DG 30:0

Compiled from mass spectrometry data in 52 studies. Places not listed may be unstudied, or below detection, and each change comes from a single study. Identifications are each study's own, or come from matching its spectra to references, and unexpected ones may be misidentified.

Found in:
blood plasma (Homo sapiens) — 8 studies
feces (Homo sapiens) — 4 studies
liver (Mus musculus) — 4 studies
blood serum (Homo sapiens) — 3 studies
sciatic nerve (Mus musculus) — 3 studies
blood plasma (Mus musculus) — 3 studies
head (Drosophila melanogaster) — 2 studies
subcutaneous adipose tissue (Homo sapiens) — 2 studies
Huh-7 Lok cells (Homo sapiens) — 2 studies
kidney (Mus musculus) — 2 studies
skeletal muscle (Mus musculus) — 2 studies
lung airways (Mus musculus) — 2 studies
feces (microbial community with Homo sapiens) — 2 studies
eggs (Aedes albopictus) — 1 study
visceral adipose tissue (Homo sapiens) — 1 study
Huh7 cells (Homo sapiens) — 1 study
GSC 8-11 cells (Homo sapiens) — 1 study
pancreatic cyst fluid (Homo sapiens) — 1 study
skeletal muscle (Homo sapiens) — 1 study
muscle (Homo sapiens) — 1 study
liver (Homo sapiens) — 1 study
prostate (Homo sapiens) — 1 study
hepatocytes (Homo sapiens) — 1 study
HEK293T cells (Homo sapiens) — 1 study
thyroid (Homo sapiens) — 1 study
frontal cortex (Homo sapiens) — 1 study
retina (Mus musculus) — 1 study
dorsal root ganglion (Mus musculus) — 1 study
macrophages (Mus musculus) — 1 study
epididymal adipose tissue (Mus musculus) — 1 study
cecum (Mus musculus) — 1 study
cecum (Mus musculus with Bacteroides thetaiotaomicron) — 1 study
feces (Mus musculus) — 1 study
CD4+ T cells (Mus musculus) — 1 study
blood plasma (Rattus norvegicus) — 1 study
supraspinatus muscle (Rattus norvegicus) — 1 study
distal colon (Rattus norvegicus) — 1 study
colon (Rattus norvegicus) — 1 study
intestinal neoplasm (Rattus norvegicus) — 1 study
liver (Rattus norvegicus) — 1 study

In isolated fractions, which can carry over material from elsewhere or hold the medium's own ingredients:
frontal cortex, extracellular vesicles (Homo sapiens) — 1 study
cultured cells, culture medium (Veillonella parvula) — 1 study

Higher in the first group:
Veillonella parvula cells grown anaerobically in SK medium; lactate plus nitrate vs nitrate alone: 2.9× (n=3)
stool of healthy adult volunteers; exclusive enteral nutrition diet vs omnivore diet: 1.7× (n=10)
feces of adult C57BL/6 mice; specific-pathogen-free microbiota vs germ-free: 3× (n=6)
liver of adult male C57BL/6 mice; high-fat diet for mother and offspring vs control diet for both: 1.8× (n=4)

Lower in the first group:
plasma of obese postmenopausal breast cancer survivors on the Ornish diet weight-loss program; 1 month vs baseline on the Ornish diet: 2.6× (n=10)
plasma of obese postmenopausal breast cancer survivors on the Ornish diet weight-loss program; 6 months vs baseline on the Ornish diet: 2.6× (n=10)
Bacteroides thetaiotaomicron VPI-5482 cultures grown in minimal medium with lactose; spt deletion vs wild type: 4.5× (n=3)